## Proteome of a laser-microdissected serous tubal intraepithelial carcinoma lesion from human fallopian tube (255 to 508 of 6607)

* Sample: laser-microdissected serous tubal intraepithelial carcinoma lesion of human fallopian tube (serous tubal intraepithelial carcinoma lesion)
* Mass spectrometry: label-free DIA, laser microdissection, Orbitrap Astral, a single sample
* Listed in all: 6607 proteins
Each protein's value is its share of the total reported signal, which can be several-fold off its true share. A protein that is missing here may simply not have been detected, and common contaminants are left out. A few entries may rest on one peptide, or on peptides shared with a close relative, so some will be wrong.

Rank,Gene,Protein,Amount (%)
255,EEF1D,Elongation factor 1-delta,0.069
256,NDUFA4,Cytochrome c oxidase subunit NDUFA4,0.069
257,RUVBL2,RuvB-like 2,0.068
258,FLNA,Filamin-A,0.068
259,STIP1,Stress-induced-phosphoprotein 1,0.068
260,RPS2,Small ribosomal subunit protein uS5,0.067
261,RPL38,Large ribosomal subunit protein eL38,0.067
262,YWHAG,14-3-3 protein gamma,0.067
263,RCC2,Protein RCC2,0.066
264,PDLIM1,PDZ and LIM domain protein 1,0.066
265,AK3,"GTP:AMP phosphotransferase AK3, mitochondrial",0.066
266,NAMPT,Nicotinamide phosphoribosyltransferase,0.066
267,GNB1/GNB2,Guanine nucleotide-binding protein G(I)/G(S)/G(T) subunit beta-1,0.066
268,HDAC1,Histone deacetylase 1,0.066
269,SRRM2,Serine/arginine repetitive matrix protein 2,0.066
270,RPS20,Small ribosomal subunit protein uS10,0.066
271,SNRPE,Small nuclear ribonucleoprotein E,0.065
272,LMNB2,Lamin-B2,0.065
273,ACAT1,"Acetyl-CoA acetyltransferase, mitochondrial",0.065
274,PPP2CB/PPP2CA,Serine/threonine-protein phosphatase 2A catalytic subunit beta isoform,0.065
275,PHGDH,D-3-phosphoglycerate dehydrogenase,0.065
276,CLTC,Clathrin heavy chain 1,0.065
277,GDI2,Rab GDP dissociation inhibitor beta,0.064
278,VDAC2,Non-selective voltage-gated ion channel VDAC2,0.064
279,YWHAB,14-3-3 protein beta/alpha,0.064
280,ACP1,Low molecular weight phosphotyrosine protein phosphatase,0.064
281,CSTB,Cystatin-B,0.063
282,SOD2,"Superoxide dismutase [Mn], mitochondrial",0.063
283,TF,Serotransferrin,0.063
284,SF3B2,Splicing factor 3B subunit 2,0.062
285,CRIP2,Cysteine-rich protein 2,0.062
286,PSMA1,Proteasome subunit alpha type-1,0.062
287,KHDRBS1,"KH domain-containing, RNA-binding, signal transduction-associated protein 1",0.062
288,GLUD1,"Glutamate dehydrogenase 1, mitochondrial",0.062
289,PARK7,Parkinson disease protein 7,0.062
290,HADH,"Hydroxyacyl-coenzyme A dehydrogenase, mitochondrial",0.062
291,ALDH2,"Aldehyde dehydrogenase, mitochondrial",0.061
292,LDHB,L-lactate dehydrogenase B chain,0.061
293,NME2,Nucleoside diphosphate kinase B,0.061
294,DDOST,Dolichyl-diphosphooligosaccharide--protein glycosyltransferase 48 kDa subunit,0.061
295,COL18A1,Collagen alpha-1(XVIII) chain,0.061
296,CNDP2,Cytosolic non-specific dipeptidase,0.061
297,LGALS3BP,Galectin-3-binding protein,0.061
298,VCP,Transitional endoplasmic reticulum ATPase,0.06
299,RTN4,Reticulon-4,0.06
300,H2AZ1/H2AZ2,Histone H2A.Z,0.06
301,CAPN1,Calpain-1 catalytic subunit,0.06
302,RBM14,RNA-binding protein 14,0.06
303,CALR,Calreticulin,0.06
304,ILF3,Interleukin enhancer-binding factor 3,0.06
305,GCA,Grancalcin,0.059
306,IARS1,"Isoleucine--tRNA ligase, cytoplasmic",0.059
307,CTNND1,Catenin delta-1,0.058
308,PLEC,Plectin,0.058
309,STMN1,Stathmin,0.058
310,RPS14,Small ribosomal subunit protein uS11,0.058
311,HADHA,"Trifunctional enzyme subunit alpha, mitochondrial",0.058
312,OTUB1,Ubiquitin thioesterase OTUB1,0.058
313,GAR1,H/ACA ribonucleoprotein complex subunit 1,0.058
314,COPA,Coatomer subunit alpha,0.058
315,MACROH2A2,Core histone macro-H2A.2,0.057
316,ETFB,Electron transfer flavoprotein subunit beta,0.057
317,CKAP4,Cytoskeleton-associated protein 4,0.057
318,UBE2I,SUMO-conjugating enzyme UBC9,0.057
319,CAP1,Adenylyl cyclase-associated protein 1,0.057
320,TACSTD2,Tumor-associated calcium signal transducer 2,0.056
321,GFUS,GDP-L-fucose synthase,0.056
322,HNRNPH3,Heterogeneous nuclear ribonucleoprotein H3,0.056
323,CAPN2,Calpain-2 catalytic subunit,0.056
324,NDUFV2,"NADH dehydrogenase [ubiquinone] flavoprotein 2, mitochondrial",0.056
325,ALDH6A1,"Methylmalonate-semialdehyde/malonate-semialdehyde dehydrogenase [acylating], mitochondrial",0.056
326,PRDX2,Peroxiredoxin-2,0.055
327,UBE2V2,Ubiquitin-conjugating enzyme E2 variant 2,0.055
328,MTPN,Myotrophin,0.054
329,BSG,Basigin,0.054
330,SF3B3,Splicing factor 3B subunit 3,0.054
331,LRPPRC,"Leucine-rich PPR motif-containing protein, mitochondrial",0.054
332,PA2G4,Proliferation-associated protein 2G4,0.054
333,PSMC1,26S proteasome regulatory subunit 4,0.054
334,S100A13,Protein S100-A13,0.053
335,GOT2,"Aspartate aminotransferase, mitochondrial",0.053
336,MCCC2,"Methylcrotonoyl-CoA carboxylase beta chain, mitochondrial",0.053
337,ACO2,"Aconitate hydratase, mitochondrial",0.053
338,SND1,Staphylococcal nuclease domain-containing protein 1,0.053
339,VDAC1,Non-selective voltage-gated ion channel VDAC1,0.053
340,EPB41L2,Band 4.1-like protein 2,0.053
341,TPM4,Tropomyosin alpha-4 chain,0.053
342,PDIA3,Protein disulfide-isomerase A3,0.052
343,GMPS,GMP synthase [glutamine-hydrolyzing],0.052
344,MT-CO2,Cytochrome c oxidase subunit 2,0.052
345,APRT,Adenine phosphoribosyltransferase,0.052
346,PAFAH1B2,Platelet-activating factor acetylhydrolase IB subunit alpha2,0.052
347,RAB7A,Ras-related protein Rab-7a,0.052
348,DECR1,"2,4-dienoyl-CoA reductase [(3E)-enoyl-CoA-producing], mitochondrial",0.052
349,ANP32B,Acidic leucine-rich nuclear phosphoprotein 32 family member B,0.052
350,PSMA7,Proteasome subunit alpha type-7,0.052
351,TMED9,Transmembrane emp24 domain-containing protein 9,0.052
352,RPL24,Large ribosomal subunit protein eL24,0.052
353,VCL,Vinculin,0.051
354,PSMA4,Proteasome subunit alpha type-4,0.051
355,TPM3,Tropomyosin alpha-3 chain,0.051
356,SRI,Sorcin,0.051
357,SSR4,Translocon-associated protein subunit delta,0.051
358,NDUFA13,NADH dehydrogenase [ubiquinone] 1 alpha subcomplex subunit 13,0.051
359,ATP5MG,"ATP synthase F(0) complex subunit g, mitochondrial",0.051
360,BLVRA,Biliverdin reductase A,0.051
361,PDCD4,Programmed cell death protein 4,0.05
362,AFG3L2,Mitochondrial inner membrane m-AAA protease component AFG3L2,0.05
363,SSBP1,"Single-stranded DNA-binding protein, mitochondrial",0.05
364,MVP,Major vault protein,0.05
365,CAND1,Cullin-associated NEDD8-dissociated protein 1,0.05
366,SRSF9,Serine/arginine-rich splicing factor 9,0.05
367,CACYBP,Calcyclin-binding protein,0.049
368,RPS10,Small ribosomal subunit protein eS10,0.049
369,RPL21,Large ribosomal subunit protein eL21,0.049
370,DPYSL3,Dihydropyrimidinase-related protein 3,0.049
371,DSG2,Desmoglein-2,0.048
372,RPL32,Large ribosomal subunit protein eL32,0.048
373,NOP58,Nucleolar protein 58,0.048
374,DSTN,Destrin,0.048
375,SUPT16H,FACT complex subunit SPT16,0.048
376,SARNP,SAP domain-containing ribonucleoprotein,0.048
377,CCS,Copper chaperone for superoxide dismutase,0.048
378,PABPN1,Polyadenylate-binding protein 2,0.047
379,ARPC3,Actin-related protein 2/3 complex subunit 3,0.047
380,CTNNA1,Catenin alpha-1,0.047
381,ARHGDIA,Rho GDP-dissociation inhibitor 1,0.047
382,DKC1,H/ACA ribonucleoprotein complex subunit DKC1,0.047
383,SSR1,Translocon-associated protein subunit alpha,0.047
384,SERPINB6,Serpin B6,0.047
385,MYH14,Myosin-14,0.047
386,RPL18A,Large ribosomal subunit protein eL20,0.047
387,SNRNP200,U5 small nuclear ribonucleoprotein 200 kDa helicase,0.046
388,MTHFD1,"C-1-tetrahydrofolate synthase, cytoplasmic",0.046
389,ACTR3,Actin-related protein 3,0.046
390,ATIC,Bifunctional purine biosynthesis protein ATIC,0.046
391,UQCRFS1,"Cytochrome b-c1 complex subunit Rieske, mitochondrial",0.046
392,CD81,CD81 antigen,0.046
393,HUWE1,E3 ubiquitin-protein ligase HUWE1,0.046
394,S100A11,Protein S100-A11,0.046
395,LSM3,U6 snRNA-associated Sm-like protein LSm3,0.046
396,SDHB,"Succinate dehydrogenase [ubiquinone] iron-sulfur subunit, mitochondrial",0.045
397,LASP1,LIM and SH3 domain protein 1,0.045
398,SNRPA1,U2 small nuclear ribonucleoprotein A',0.045
399,CCT7,T-complex protein 1 subunit eta,0.045
400,H1-10,Histone H1.10,0.045
401,LRRC47,Leucine-rich repeat-containing protein 47,0.045
402,SCARB2,Lysosome membrane protein 2,0.045
403,PKP3,Plakophilin-3,0.045
404,GLDC,"Glycine dehydrogenase (decarboxylating), mitochondrial",0.045
405,UBE2M,NEDD8-conjugating enzyme Ubc12,0.044
406,RPS3A,Small ribosomal subunit protein eS1,0.044
407,HCFC1,Host cell factor 1,0.044
408,SELENBP1,Methanethiol oxidase,0.044
409,PSMA2,Proteasome subunit alpha type-2,0.044
410,ARPC5,Actin-related protein 2/3 complex subunit 5,0.044
411,XRN2,5'-3' exoribonuclease 2,0.044
412,ATP5PD,"ATP synthase peripheral stalk subunit d, mitochondrial",0.044
413,PRKCSH,Glucosidase 2 subunit beta,0.044
414,NRAS,GTPase NRas,0.044
415,ERP29,Endoplasmic reticulum resident protein 29,0.043
416,ANXA4,Annexin A4,0.043
417,FTH1,Ferritin heavy chain,0.043
418,CAPZB,F-actin-capping protein subunit beta,0.043
419,ACTR2,Actin-related protein 2,0.043
420,CTSD,Cathepsin D,0.043
421,AKR1A1,Aldo-keto reductase family 1 member A1,0.043
422,NHERF1,Na(+)/H(+) exchange regulatory cofactor NHE-RF1,0.043
423,MYL12B/MYL12A,Myosin regulatory light chain 12B,0.043
424,PDIA4,Protein disulfide-isomerase A4,0.043
425,MYH9,Myosin-9,0.043
426,NOP56,Nucleolar protein 56,0.043
427,HMGB1,High mobility group protein B1,0.043
428,C1QBP,"Complement component 1 Q subcomponent-binding protein, mitochondrial",0.042
429,CTBP2,C-terminal-binding protein 2,0.042
430,CSRP1,Cysteine and glycine-rich protein 1,0.042
431,ALYREF,THO complex subunit 4,0.042
432,H1-1,Histone H1.1,0.042
433,CCT2,T-complex protein 1 subunit beta,0.042
434,RPA1,Replication protein A 70 kDa DNA-binding subunit,0.042
435,IGHG1,Immunoglobulin heavy constant gamma 1,0.042
436,SYPL1,Synaptophysin-like protein 1,0.041
437,ALDH1B1,"Aldehyde dehydrogenase X, mitochondrial",0.041
438,MIF,Macrophage migration inhibitory factor,0.041
439,SUCLG1,"Succinate--CoA ligase [ADP/GDP-forming] subunit alpha, mitochondrial",0.041
440,SNRPD1,Small nuclear ribonucleoprotein Sm D1,0.041
441,TIAL1,Nucleolysin TIAR,0.041
442,ESRP1,Epithelial splicing regulatory protein 1,0.04
443,DHX15,ATP-dependent RNA helicase DHX15,0.04
444,PSMD5,26S proteasome non-ATPase regulatory subunit 5,0.04
445,MT-ATP6,ATP synthase F(0) complex subunit a,0.04
446,RNPEP,Aminopeptidase B,0.04
447,CUL1,Cullin-1,0.04
448,VPS26A,Vacuolar protein sorting-associated protein 26A,0.04
449,ANXA11,Annexin A11,0.039
450,CCT6A,T-complex protein 1 subunit zeta,0.039
451,SUMO1,Small ubiquitin-related modifier 1,0.039
452,ANXA3,Annexin A3,0.039
453,SRP14,Signal recognition particle 14 kDa protein,0.039
454,LMAN2,Vesicular integral-membrane protein VIP36,0.039
455,FUBP1,Far upstream element-binding protein 1,0.039
456,RPS23,Small ribosomal subunit protein uS12,0.039
457,DDAH1,"N(G),N(G)-dimethylarginine dimethylaminohydrolase 1",0.039
458,HSD17B10,3-hydroxyacyl-CoA dehydrogenase type-2,0.039
459,NUDT21,Cleavage and polyadenylation specificity factor subunit 5,0.038
460,RPS27,Small ribosomal subunit protein eS27,0.038
461,CNN3,Calponin-3,0.038
462,GTF2I,General transcription factor II-I,0.038
463,MSN,Moesin,0.038
464,NAXE,NAD(P)H-hydrate epimerase,0.038
465,UGP2,UTP--glucose-1-phosphate uridylyltransferase,0.038
466,PDCD6IP,Programmed cell death 6-interacting protein,0.038
467,DARS1,"Aspartate--tRNA ligase, cytoplasmic",0.038
468,YBX1,Y-box-binding protein 1,0.038
469,TUBA4B,Tubulin-like protein alpha-4B,0.038
470,GET3,ATPase GET3,0.038
471,THRAP3,Thyroid hormone receptor-associated protein 3,0.037
472,SRRT,Serrate RNA effector molecule homolog,0.037
473,CCT4,T-complex protein 1 subunit delta,0.037
474,P4HB,Protein disulfide-isomerase,0.037
475,RAP1B,Ras-related protein Rap-1b,0.037
476,SLC25A4,ADP/ATP translocase 1,0.037
477,TUBB2A,Tubulin beta-2A chain,0.037
478,FKBP2,Peptidyl-prolyl cis-trans isomerase FKBP2,0.037
479,USP14,Ubiquitin carboxyl-terminal hydrolase 14,0.037
480,RPS5,Small ribosomal subunit protein uS7,0.036
481,SAFB2,Scaffold attachment factor B2,0.036
482,ANP32E,Acidic leucine-rich nuclear phosphoprotein 32 family member E,0.036
483,NUMA1,Nuclear mitotic apparatus protein 1,0.036
484,SYNCRIP,Heterogeneous nuclear ribonucleoprotein Q,0.036
485,CCT8,T-complex protein 1 subunit theta,0.036
486,NFIC,Nuclear factor 1 C-type,0.036
487,TPPP3,Tubulin polymerization-promoting protein family member 3,0.036
488,THOC2,THO complex subunit 2,0.036
489,RAD50,DNA repair protein RAD50,0.036
490,CBX3,Chromobox protein homolog 3,0.036
491,NEDD8,Ubiquitin-like protein NEDD8,0.036
492,SLC25A13,"Electrogenic aspartate/glutamate antiporter SLC25A13, mitochondrial",0.035
493,BCLAF1,Bcl-2-associated transcription factor 1,0.035
494,TGM2,Protein-glutamine gamma-glutamyltransferase 2,0.035
495,SPTAN1,"Spectrin alpha chain, non-erythrocytic 1",0.035
496,ANXA6,Annexin A6,0.035
497,PRKAR1A,cAMP-dependent protein kinase type I-alpha regulatory subunit,0.035
498,PSMC4,26S proteasome regulatory subunit 6B,0.035
499,LANCL1,Glutathione S-transferase LANCL1,0.035
500,PFN2,Profilin-2,0.035
501,RPL8,Large ribosomal subunit protein uL2,0.035
502,FBN1,Fibrillin-1,0.035
503,FLNC,Filamin-C,0.035
504,RAB6A,Ras-related protein Rab-6A,0.035
505,OLA1,Obg-like ATPase 1,0.034
506,BUB3,Mitotic checkpoint protein BUB3,0.034
507,VWA5A,von Willebrand factor A domain-containing protein 5A,0.034
508,RAB10,Ras-related protein Rab-10,0.034